Title: Homo sapiens DPP10 (Inactive dipeptidyl peptidase 10)

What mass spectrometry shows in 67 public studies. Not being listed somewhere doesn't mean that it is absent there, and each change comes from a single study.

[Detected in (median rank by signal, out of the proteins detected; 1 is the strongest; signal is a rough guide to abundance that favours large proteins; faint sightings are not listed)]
- premotor cortex: #430 of 3700 (1 study)
- white matter: #640 of 4000 (2 studies, 600 to 680)
- prefrontal cortex: #750 of 5000 (2 studies, 680 to 810)
- cerebral cortex: #910 of 5500 (5 studies, 540 to 1200)
- temporal cortex: #950 of 4800 (2 studies, 870 to 1000)
- frontal cortex: #1000 of 3500 (6 studies, 820 to 2400)
- iPSC-derived cortical neurons: #1500 of 4600 (1 study)
- dorsolateral prefrontal cortex: #1200 of 2800 (1 study)
- brain: #1600 of 5100 (3 studies, 1300 to 2200)
- motor cortex: #1400 of 3000 (1 study)
- hippocampus: #1700 of 4100 (2 studies, 1500 to 1900)
- amygdala: #1200 of 1700 (1 study)
- middle temporal gyrus: #1700 of 3200 (1 study)
- iPSC-derived dopaminergic neurons: #2700 of 8800 (1 study)
- iPSC-derived cardioids: #2000 of 4600 (1 study)
- parietal cortex: #1800 of 3700 (1 study)
- temporal lobe: #1800 of 3800 (1 study)
- olfactory bulb: #1700 of 3000 (2 studies, 1500 to 1800)
- substantia nigra: #2100 of 5000 (2 studies, 2100 to 2200)
- COR-L24 cells: #3000 of 8500 (1 study)
- LGG275 astrocytoma cells: #2400 of 5300 (1 study)
- occipital cortex: #2200 of 3800 (1 study)
- sensorimotor cortex: #2000 of 3200 (1 study)
- cortical organoids: #3200 of 6100 (1 study)
- hESC-derived organoids: #3700 of 7200 (1 study)
- iPSC-derived neurons: #3700 of 6900 (3 studies, 3300 to 5200)
- lentoid bodies: #4300 of 8700 (1 study)
- granulosa cells: #3100 of 4600 (1 study)
- hippocampal graft (Homo sapiens with Mus musculus): #4200 of 7600 (1 study)
- Hs 578T cells: #3600 of 5500 (1 study)
- iPSC-derived neural cells: #4500 of 8300 (1 study)
- TT cells: #4600 of 8100 (1 study)
- SH-SY5Y cells: #4900 of 8400 (1 study)
- Merkel cell carcinoma xenograft tumor (Homo sapiens with Mus musculus): #5900 of 11000 (1 study)
- prostate cancer cells: #6000 of 9600 (1 study)

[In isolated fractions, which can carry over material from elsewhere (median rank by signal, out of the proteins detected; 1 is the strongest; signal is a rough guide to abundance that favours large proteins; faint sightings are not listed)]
- angular gyrus, sarkosyl-insoluble fraction: #100 of 7500 (1 study)
- cingulate gyrus, sarkosyl-insoluble fraction: #180 of 1100 (1 study)
- hippocampus, RIPA buffer extract: #360 of 4200 (1 study)
- brain, extracellular vesicles: #290 of 2400 (2 studies, 260 to 330)
- cerebral cortex, synaptoneurosomes: #530 of 5400 (1 study)
- angular gyrus, Sarkosyl-soluble fraction: #470 of 4000 (1 study)
- middle frontal gyrus, membranes: #380 of 1700 (1 study)
- white matter, extracellular vesicles: #590 of 3500 (1 study)

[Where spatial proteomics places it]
- plasma membrane: iNeurons

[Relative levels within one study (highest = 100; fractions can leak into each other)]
- COR-L24 cells 100, TT cells 36

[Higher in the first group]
- cortical organoids (IDMA medium) vs undifferentiated iPSCs, in 10-week cortical organoids differentiated from human induced pluripotent stem cells vs human induced pluripotent stem cells (UCLiOO017-A-1 line): quantified only in IDMA organoid (n=3)
- cortical organoids (BrainPhys medium) vs undifferentiated iPSCs, in 10-week cortical organoids differentiated from human induced pluripotent stem cells vs human induced pluripotent stem cells (UCLiOO017-A-1 line): quantified only in BrainPhys organoid (n=3)
- 14 days of differentiation (PBS) vs undifferentiated, in human neural stem cells differentiated in culture for 14 days vs human neural stem cells in culture: quantified only in PBS (n=3)
- Ngn2-induced neurons (18 days) vs hiPSCs, in human hiPSC-derived Ngn2-induced neurons vs human hiPSCs: 8.1-fold (n=2)
- day 2 vs day 0 of neuronal differentiation, in H9 human embryonic stem cells differentiating into induced neurons by NGN2 induction: 3.1-fold (n=2)
- day 4 vs day 0 of neuronal differentiation, in H9 human embryonic stem cells differentiating into induced neurons by NGN2 induction: 3.7-fold (n=2)
- day 6 vs day 0 of neuronal differentiation, in H9 human embryonic stem cells differentiating into induced neurons by NGN2 induction: 4.2-fold (n=2)
- day 8 vs day 0 of neuronal differentiation, in H9 human embryonic stem cells differentiating into induced neurons by NGN2 induction: 4.7-fold (n=2); this study has 2 more such comparisons
- day 7 of neuronal induction vs undifferentiated iPSCs, in human iPSC-derived cells carrying doxycycline-inducible NGN2, cultured feeder-free: quantified only in Day 7 neurons (n=3)
- day 14 of neuronal induction vs undifferentiated iPSCs, in human iPSC-derived cells carrying doxycycline-inducible NGN2, cultured feeder-free: quantified only in Day 14 neurons (n=3)
- day 21 of neuronal differentiation vs undifferentiated iPSCs, in human KOLF2.1J iPSCs differentiated into neurons in culture: quantified only in day 21 (n=5)
- day 28 of neuronal differentiation vs undifferentiated iPSCs, in human KOLF2.1J iPSCs differentiated into neurons in culture: quantified only in day 28 (n=5)
- day 9 of differentiation vs day 0 iPSCs, in human Ff-I01 iPSCs differentiated into hepatocyte-like cells in 2D culture: 2.4-fold (n=3)
- large cell neuroendocrine carcinoma vs adenocarcinoma, in early-stage non-small cell lung cancer tumours: 3.2-fold (n=10)
- DOT1L inhibitor plus EZH2 inhibitor vs DMSO, in human OCI-Ly18 diffuse large B cell lymphoma cells: 2.3-fold (n=4)
- TA shRNA knockdown vs no knockdown, both with doxycycline for 9 days, in human WaGa Merkel cell carcinoma cells: 3.1-fold (n=3)

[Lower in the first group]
- day 21 of differentiation vs day 0 iPSCs, in human Ff-I01 iPSCs differentiated into hepatocyte-like cells in 2D culture: 4-fold (n=3)
- CTCF degradation by IAA (24 h) vs untreated, in human SEM B-cell acute lymphoblastic leukemia cells carrying an auxin-inducible degron on CTCF: 1.4-fold (n=3)
- CTCF degradation by IAA (48 h) vs untreated, in human SEM B-cell acute lymphoblastic leukemia cells carrying an auxin-inducible degron on CTCF: 1.6-fold (n=3)
- differentiation for 10 days vs undifferentiated, wild type, in human SH-SY5Y neuroblastoma cells: 2.1-fold (n=3)
- etoposide-resistant WERI-ETOR vs parental WERI-RB1, in human WERI-RB1 retinoblastoma cells: 1.8-fold (n=5)

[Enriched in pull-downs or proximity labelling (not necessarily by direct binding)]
- endocytosed biotinylated capture vs control capture, hypoxia, in streptavidin pull-downs from patient-derived glioblastoma culture U3047MG: quantified only in Endocytosed hypoxia (n=3)

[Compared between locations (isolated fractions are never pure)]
- isolated cerebral vessels vs bulk cortical tissue, in cortical brain tissue of healthy adult humans: 5.4-fold lower (n=4)
- white matter vs cortex in control brain, in laser-microdissected formalin-fixed post-mortem human brain tissue: 5-fold lower (n=3)